## PP_3134 Transferase in Pseudomonas putida [Q88I67]

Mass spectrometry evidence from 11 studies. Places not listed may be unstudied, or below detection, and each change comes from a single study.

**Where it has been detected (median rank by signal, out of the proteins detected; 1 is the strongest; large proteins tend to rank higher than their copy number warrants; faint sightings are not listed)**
cultured cells	rank 1200 of 2100 (10 studies, middle half 1000 to 1200)

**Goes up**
acetate vs glucose as carbon source — Pseudomonas putida KT2440 wild-type strain cultures — 17-fold (n=3)
evolved strain LSM1 vs parental strain JE3692, both in high sugar mixture medium — cells of engineered Pseudomonas putida KT2440 strains — quantified only in Evolved sugar mix (n=4)
1 g/L isoprenol vs glucose — Pseudomonas putida KT2440 wild-type cells carrying plasmid pTE518 — 1.9-fold (n=2)
2 g/L isoprenol vs glucose — Pseudomonas putida KT2440 wild-type cells carrying plasmid pTE518 — 2.2-fold (n=2)
24 h vs 8 h in deepwell plates — Pseudomonas putida KT2440 engineered strain 2595 — 1.7-fold (n=3)
24 h vs 8 h in tubes — Pseudomonas putida KT2440 engineered strain 2595 — 1.7-fold (n=3)
CRISPRi PP_0368+PP_0751+PP_0812+PP_0815 vs control strain — Pseudomonas putida KT2440 CRISPRi strains engineered for isoprenol production — 2-fold (n=3)
CRISPRi PP_0368+PP_0812+PP_0813+PP_0815 vs control strain — Pseudomonas putida KT2440 CRISPRi strains engineered for isoprenol production — 2-fold (n=3)
CRISPRi PP_0751+PP_0815+PP_4189 vs control strain — Pseudomonas putida KT2440 CRISPRi strains engineered for isoprenol production — 1.9-fold (n=3)
CRISPRi PP_0812+PP_0813+PP_0814 vs control strain — Pseudomonas putida KT2440 CRISPRi strains engineered for isoprenol production — 1.7-fold (n=3); this study has 3 more such comparisons

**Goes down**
gacA deletion vs parent strain — engineered Pseudomonas putida KT2440 strain 2162 cells — 4.5-fold (n=4)
L-malate added to D-alanine vs D-alanine alone — engineered Pseudomonas putida KT2440 strain grown in M9 minimal medium — 2.8-fold (n=3)